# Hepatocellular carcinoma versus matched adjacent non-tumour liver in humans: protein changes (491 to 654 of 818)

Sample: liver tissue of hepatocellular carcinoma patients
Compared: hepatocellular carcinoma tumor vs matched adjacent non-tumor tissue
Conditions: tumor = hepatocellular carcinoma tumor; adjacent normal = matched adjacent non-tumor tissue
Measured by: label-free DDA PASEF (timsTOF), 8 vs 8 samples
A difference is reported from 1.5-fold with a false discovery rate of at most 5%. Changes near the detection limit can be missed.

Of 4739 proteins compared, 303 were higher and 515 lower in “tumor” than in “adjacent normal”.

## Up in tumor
PUF60 (Poly(U)-binding-splicing factor PUF60) — 1.7-fold, 8/8 agree, q=0.01
SSB (Lupus La protein) — 1.7-fold, 7/8 agree, q=0.03
EDEM3 (ER degradation-enhancing alpha-mannosidase-like protein 3) — 1.7-fold, 8/8 agree, q=0.03
YTHDF3 (YTH domain-containing family protein 3) — 1.7-fold, 7/8 agree, q=0.04
SUMO2 (Small ubiquitin-related modifier 2) — 1.7-fold, 8/8 agree, q=0.02
SNRPB2 (U2 small nuclear ribonucleoprotein B'') — 1.7-fold, 7/8 agree, q=0.05
GARS1 (Glycine--tRNA ligase) — 1.7-fold, 8/8 agree, q=0.04
XPOT (Exportin-T) — 1.7-fold, 7/8 agree, q=0.04
ANP32A (Acidic leucine-rich nuclear phosphoprotein 32 family member A) — 1.7-fold, 8/8 agree, q=0.02
PTGES2 (Prostaglandin E synthase 2) — 1.7-fold, 8/8 agree, q=0.04
COPG2 (Coatomer subunit gamma-2) — 1.7-fold, 8/8 agree, q=0.04
PPA1 (Inorganic pyrophosphatase) — 1.7-fold, 8/8 agree, q=0.02
PFDN6 (Prefoldin subunit 6) — 1.7-fold, 7/8 agree, q=0.04
CCDC6 (Coiled-coil domain-containing protein 6) — 1.7-fold, 8/8 agree, q=0.03
PFDN5 (Prefoldin subunit 5) — 1.7-fold, 7/8 agree, q=0.05
SIL1 (Nucleotide exchange factor SIL1) — 1.7-fold, 7/8 agree, q=0.04
CKAP5 (Cytoskeleton-associated protein 5) — 1.7-fold, 7/8 agree, q=0.03
RO60 (RNA-binding protein RO60) — 1.7-fold, 8/8 agree, q=0.01
STIP1 (Stress-induced-phosphoprotein 1) — 1.7-fold, 8/8 agree, q=0.02
TXLNA (Alpha-taxilin) — 1.6-fold, 7/8 agree, q=0.05
SWAP70 (Switch-associated protein 70) — 1.6-fold, 8/8 agree, q=0.04
RAB5A (Ras-related protein Rab-5A) — 1.6-fold, 8/8 agree, q=0.03
SRP9 (Signal recognition particle 9 kDa protein) — 1.6-fold, 7/8 agree, q=0.04
LMNB1 (Lamin-B1) — 1.6-fold, 7/8 agree, q=0.04
EEF1D (Elongation factor 1-delta) — 1.6-fold, 7/8 agree, q=0.03
NUDC (Nuclear migration protein nudC) — 1.6-fold, 7/8 agree, q=0.03
MRPS27 (Small ribosomal subunit protein mS27) — 1.6-fold, 8/8 agree, q=0.03
PFDN4 (Prefoldin subunit 4) — 1.6-fold, 8/8 agree, q=0.04
EWSR1 (RNA-binding protein EWS) — 1.6-fold, 8/8 agree, q=0.03
HYOU1 (Hypoxia up-regulated protein 1) — 1.6-fold, 7/8 agree, q=0.03
PBXIP1 (Pre-B-cell leukemia transcription factor-interacting protein 1) — 1.6-fold, 8/8 agree, q=0.03
ZNF207 (BUB3-interacting and GLEBS motif-containing protein ZNF207) — 1.6-fold, 8/8 agree, q=0.03
ATP6V1C1 (V-type proton ATPase subunit C 1) — 1.6-fold, 8/8 agree, q=0.03
FARSB (Phenylalanine--tRNA ligase beta subunit) — 1.6-fold, 7/8 agree, q=0.05
SAE1 (SUMO-activating enzyme subunit 1) — 1.6-fold, 8/8 agree, q=0.04
RPS28 (Small ribosomal subunit protein eS28) — 1.6-fold, 8/8 agree, q=0.03
EEF1G (Elongation factor 1-gamma) — 1.6-fold, 8/8 agree, q=0.03
SYNCRIP (Heterogeneous nuclear ribonucleoprotein Q) — 1.6-fold, 7/8 agree, q=0.03
SF3A1 (Splicing factor 3A subunit 1) — 1.6-fold, 8/8 agree, q=0.03
TGOLN2 (Trans-Golgi network integral membrane protein 2) — 1.6-fold, 8/8 agree, q=0.05
CSNK2A1 (Casein kinase II subunit alpha) — 1.6-fold, 8/8 agree, q=0.05
ASPH (Aspartyl/asparaginyl beta-hydroxylase) — 1.6-fold, 8/8 agree, q=0.04
ATOX1 (Copper transport protein ATOX1) — 1.6-fold, 8/8 agree, q=0.03
UBE2M (NEDD8-conjugating enzyme Ubc12) — 1.6-fold, 8/8 agree, q=0.02
U2AF2 (Splicing factor U2AF 65 kDa subunit) — 1.6-fold, 8/8 agree, q=0.03
MCTS1 (Malignant T-cell-amplified sequence 1) — 1.6-fold, 8/8 agree, q=0.04
SF3B3 (Splicing factor 3B subunit 3) — 1.5-fold, 8/8 agree, q=0.03
GBF1 (Golgi-specific brefeldin A-resistance guanine nucleotide exchange factor 1) — 1.5-fold, 8/8 agree, q=0.03
NAE1 (NEDD8-activating enzyme E1 regulatory subunit) — 1.5-fold, 8/8 agree, q=0.03
TBCA (Tubulin-specific chaperone A) — 1.5-fold, 7/8 agree, q=0.05
NPLOC4 (Nuclear protein localization protein 4 homolog) — 1.5-fold, 7/8 agree, q=0.04
UBE2L3 (Ubiquitin-conjugating enzyme E2 L3) — 1.5-fold, 7/8 agree, q=0.05
EFTUD2 (116 kDa U5 small nuclear ribonucleoprotein component) — 1.5-fold, 8/8 agree, q=0.03
NAA15 (N-alpha-acetyltransferase 15, NatA auxiliary subunit) — 1.5-fold, 8/8 agree, q=0.04
API5 (Apoptosis inhibitor 5) — 1.5-fold, 8/8 agree, q=0.04
NUDT21 (Cleavage and polyadenylation specificity factor subunit 5) — 1.5-fold, 7/8 agree, q=0.04
EIF2S2 (Eukaryotic translation initiation factor 2 subunit 2) — 1.5-fold, 8/8 agree, q=0.03
SEPTIN9 (Septin-9) — 1.5-fold, 8/8 agree, q=0.03
CPSF6 (Cleavage and polyadenylation specificity factor subunit 6) — 1.5-fold, 8/8 agree, q=0.03
PHF5A (PHD finger-like domain-containing protein 5A) — 1.5-fold, 8/8 agree, q=0.04

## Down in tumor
GNPNAT1 (Glucosamine 6-phosphate N-acetyltransferase) — 2.9-fold, 8/8 agree, q=0.004
ACAD11 (Acyl-CoA dehydrogenase family member 11) — 2.9-fold, 8/8 agree, q=0.007
SLC25A16 (Solute carrier family 25 member 16) — 2.9-fold, 4/4 agree, q=0.05
COLEC11 (Collectin-11) — 2.9-fold, 6/6 agree, q=0.02
CES1 (Liver carboxylesterase 1) — 2.9-fold, 7/8 agree, q=0.02
KYAT3 (Kynurenine--oxoglutarate transaminase 3) — 2.9-fold, 6/7 agree, q=0.05
ALDH2 (Aldehyde dehydrogenase, mitochondrial) — 2.9-fold, 8/8 agree, q=0.008
CAVIN2 (Caveolae-associated protein 2) — 2.8-fold, 7/8 agree, q=0.01
MRC1 (Macrophage mannose receptor 1) — 2.8-fold, 8/8 agree, q=0.008
GALK1 (Galactokinase) — 2.8-fold, 6/8 agree, q=0.04
HMGCL (Hydroxymethylglutaryl-CoA lyase, mitochondrial) — 2.8-fold, 8/8 agree, q=0.009
BCKDK (Branched-chain alpha-ketoacid dehydrogenase kinase) — 2.8-fold, 7/8 agree, q=0.02
EPB42 (Protein 4.2) — 2.8-fold, 6/7 agree, q=0.04
LHPP (Phospholysine phosphohistidine inorganic pyrophosphate phosphatase) — 2.8-fold, 7/7 agree, q=0.02
UGP2 (UTP--glucose-1-phosphate uridylyltransferase) — 2.8-fold, 8/8 agree, q=0.02
SIRT5 (NAD-dependent protein deacylase sirtuin-5, mitochondrial) — 2.8-fold, 8/8 agree, q=0.009
COQ9 (Ubiquinone biosynthesis protein COQ9, mitochondrial) — 2.8-fold, 8/8 agree, q=0.01
ACY3 (N-acyl-aromatic-L-amino acid amidohydrolase (carboxylate-forming)) — 2.8-fold, 7/8 agree, q=0.02
ACY1 (Aminoacylase-1) — 2.8-fold, 7/8 agree, q=0.03
ILVBL (2-hydroxyacyl-CoA lyase 2) — 2.7-fold, 8/8 agree, q=0.004
HSD3B7 (3 beta-hydroxysteroid dehydrogenase type 7) — 2.7-fold, 8/8 agree, q=0.02
CYP3A5 (Cytochrome P450 3A5) — 2.7-fold, 6/7 agree, q=0.03
SLCO2B1 (Solute carrier organic anion transporter family member 2B1) — 2.7-fold, 7/8 agree, q=0.04
PECR (Peroxisomal trans-2-enoyl-CoA reductase) — 2.7-fold, 8/8 agree, q=0.02
PAPSS2 (Bifunctional 3'-phosphoadenosine 5'-phosphosulfate synthase 2) — 2.7-fold, 8/8 agree, q=0.007
SORBS2 (Sorbin and SH3 domain-containing protein 2) — 2.7-fold, 7/8 agree, q=0.04
NQO2 (Ribosyldihydronicotinamide dehydrogenase [quinone]) — 2.7-fold, 8/8 agree, q=0.007
ECI1 (Enoyl-CoA delta isomerase 1, mitochondrial) — 2.7-fold, 7/8 agree, q=0.03
HBG1 (Hemoglobin subunit gamma-1) — 2.7-fold, 7/8 agree, q=0.05
VSIG4 (V-set and immunoglobulin domain-containing protein 4) — 2.7-fold, 5/5 agree, q=0.03
GCSH (Glycine cleavage system H protein, mitochondrial) — 2.7-fold, 7/8 agree, q=0.03
CD81 (CD81 antigen) — 2.7-fold, 7/8 agree, q=0.04
SUCLA2 (Succinate--CoA ligase [ADP-forming] subunit beta, mitochondrial) — 2.7-fold, 8/8 agree, q=0.02
TTN (Titin) — 2.7-fold, 7/8 agree, q=0.03
PFKFB1 (6-phosphofructo-2-kinase/fructose-2,6-bisphosphatase 1) — 2.6-fold, 6/7 agree, q=0.02
BPHL (Serine hydrolase BPHL) — 2.6-fold, 8/8 agree, q=0.02
AMACR (Alpha-methylacyl-CoA racemase) — 2.6-fold, 6/8 agree, q=0.04
BAAT (Bile acid-CoA:amino acid N-acyltransferase) — 2.6-fold, 8/8 agree, q=0.03
GNE (Bifunctional UDP-N-acetylglucosamine 2-epimerase/N-acetylmannosamine kinase) — 2.6-fold, 8/8 agree, q=0.005
ERLIN2 (Erlin-2) — 2.6-fold, 8/8 agree, q=0.005
GALT (Galactose-1-phosphate uridylyltransferase) — 2.6-fold, 8/8 agree, q=0.008
AKT2 (RAC-beta serine/threonine-protein kinase) — 2.6-fold, 7/7 agree, q=0.02
RBP5 (Retinol-binding protein 5) — 2.6-fold, 8/8 agree, q=0.02
GLUD1 (Glutamate dehydrogenase 1, mitochondrial) — 2.6-fold, 7/8 agree, q=0.02
UGT1A1 (UDP-glucuronosyltransferase 1A1) — 2.6-fold, 7/8 agree, q=0.04
CES2 (Cocaine esterase) — 2.6-fold, 7/8 agree, q=0.02
ASGR2 (Asialoglycoprotein receptor 2) — 2.6-fold, 8/8 agree, q=0.04
ACADVL (Very long-chain specific acyl-CoA dehydrogenase, mitochondrial) — 2.6-fold, 8/8 agree, q=0.01
OCIAD2 (OCIA domain-containing protein 2) — 2.6-fold, 8/8 agree, q=0.02
EPHX2 (Bifunctional epoxide hydrolase 2) — 2.6-fold, 8/8 agree, q=0.02
AKAP12 (A-kinase anchor protein 12) — 2.5-fold, 6/7 agree, q=0.05
DHTKD1 (2-oxoadipate dehydrogenase complex component E1) — 2.5-fold, 8/8 agree, q=0.02
IVD (Isovaleryl-CoA dehydrogenase, mitochondrial) — 2.5-fold, 7/8 agree, q=0.03
SIGLEC1 (Sialoadhesin) — 2.5-fold, 7/7 agree, q=0.02
AKT1 (RAC-alpha serine/threonine-protein kinase) — 2.5-fold, 7/7 agree, q=0.01
CAMK2D (Calcium/calmodulin-dependent protein kinase type II subunit delta) — 2.5-fold, 8/8 agree, q=0.006
CISD3 (CDGSH iron-sulfur domain-containing protein 3, mitochondrial) — 2.5-fold, 5/7 agree, q=0.04
NAXD (ATP-dependent (S)-NAD(P)H-hydrate dehydratase) — 2.5-fold, 8/8 agree, q=0.02
PRKAB2 (5'-AMP-activated protein kinase subunit beta-2) — 2.5-fold, 8/8 agree, q=0.02
ITPR2 (Inositol 1,4,5-trisphosphate-gated calcium channel ITPR2) — 2.5-fold, 7/8 agree, q=0.03
QDPR (Dihydropteridine reductase) — 2.5-fold, 7/8 agree, q=0.02
FAH (Fumarylacetoacetase) — 2.5-fold, 8/8 agree, q=0.01
STARD10 (START domain-containing protein 10) — 2.5-fold, 8/8 agree, q=0.02
GGT5 (Glutathione hydrolase 5 proenzyme) — 2.5-fold, 7/7 agree, q=0.03
ACSS3 (Acyl-CoA synthetase short-chain family member 3, mitochondrial) — 2.5-fold, 7/8 agree, q=0.03
NIT2 (Omega-amidase NIT2) — 2.5-fold, 8/8 agree, q=0.007
RIGI (Antiviral innate immune response receptor RIG-I) — 2.5-fold, 7/7 agree, q=0.01
PARS2 (Probable proline--tRNA ligase, mitochondrial) — 2.5-fold, 6/6 agree, q=0.04
PIPOX (Peroxisomal sarcosine oxidase) — 2.5-fold, 8/8 agree, q=0.02
CA1 (Carbonic anhydrase 1) — 2.5-fold, 7/8 agree, q=0.05
PF4 (Platelet factor 4) — 2.5-fold, 7/7 agree, q=0.01
MTARC2 (Mitochondrial amidoxime reducing component 2) — 2.5-fold, 6/8 agree, q=0.04
TMT1B (Thiol S-methyltransferase TMT1B) — 2.5-fold, 7/8 agree, q=0.03
FUOM (Fucose mutarotase) — 2.5-fold, 6/6 agree, q=0.04
EARS2 (Nondiscriminating glutamyl-tRNA synthetase EARS2, mitochondrial) — 2.5-fold, 6/6 agree, q=0.04
AIG1 (Androgen-induced gene 1 protein) — 2.5-fold, 7/8 agree, q=0.02
ATP6V0A2 (V-type proton ATPase 116 kDa subunit a 2) — 2.4-fold, 7/8 agree, q=0.01
HAO1 (2-Hydroxyacid oxidase 1) — 2.4-fold, 8/8 agree, q=0.007
EHD3 (EH domain-containing protein 3) — 2.4-fold, 8/8 agree, q=0.006
L2HGDH (L-2-hydroxyglutarate dehydrogenase, mitochondrial) — 2.4-fold, 7/8 agree, q=0.03
COASY (Bifunctional coenzyme A synthase) — 2.4-fold, 8/8 agree, q=0.02
BDH1 (D-beta-hydroxybutyrate dehydrogenase, mitochondrial) — 2.4-fold, 8/8 agree, q=0.03
ACADM (Medium-chain specific acyl-CoA dehydrogenase, mitochondrial) — 2.4-fold, 7/8 agree, q=0.04
SPRYD4 (SPRY domain-containing protein 4) — 2.4-fold, 7/8 agree, q=0.02
NSUN6 (tRNA (cytosine(72)-C(5))-methyltransferase NSUN6) — 2.4-fold, 8/8 agree, q=0.004
KYNU (Kynureninase) — 2.4-fold, 8/8 agree, q=0.02
SLC37A4 (Glucose-6-phosphate exchanger SLC37A4) — 2.4-fold, 7/8 agree, q=0.05
PXMP2 (Peroxisomal membrane protein 2) — 2.4-fold, 8/8 agree, q=0.02
PLPBP (Pyridoxal phosphate homeostasis protein) — 2.3-fold, 8/8 agree, q=0.008
METTL26 (Methyltransferase-like 26) — 2.3-fold, 5/6 agree, q=0.04
COMT (Catechol O-methyltransferase) — 2.3-fold, 8/8 agree, q=0.02
HIBADH (3-hydroxyisobutyrate dehydrogenase, mitochondrial) — 2.3-fold, 7/8 agree, q=0.02
MT-CO1 (Cytochrome c oxidase subunit 1) — 2.3-fold, 7/8 agree, q=0.03
AK3 (GTP:AMP phosphotransferase AK3, mitochondrial) — 2.3-fold, 6/8 agree, q=0.03
SLC38A4 (Sodium-coupled neutral amino acid transporter 4) — 2.3-fold, 7/7 agree, q=0.03
UFSP2 (Ufm1-specific protease 2) — 2.3-fold, 8/8 agree, q=0.009
C6orf120 (UPF0669 protein C6orf120) — 2.3-fold, 7/7 agree, q=0.02
KHK (Ketohexokinase) — 2.3-fold, 7/8 agree, q=0.03
RETSAT (All-trans-retinol 13,14-reductase) — 2.3-fold, 6/8 agree, q=0.05
MYO1B (Unconventional myosin-Ib) — 2.3-fold, 7/8 agree, q=0.03
CFL2 (Cofilin-2) — 2.3-fold, 8/8 agree, q=0.02
PNPO (Pyridoxine-5'-phosphate oxidase) — 2.3-fold, 8/8 agree, q=0.02
SLC25A20 (Mitochondrial carnitine/acylcarnitine carrier protein) — 2.3-fold, 8/8 agree, q=0.03
COQ6 (Ubiquinone biosynthesis monooxygenase COQ6, mitochondrial) — 2.3-fold, 8/8 agree, q=0.02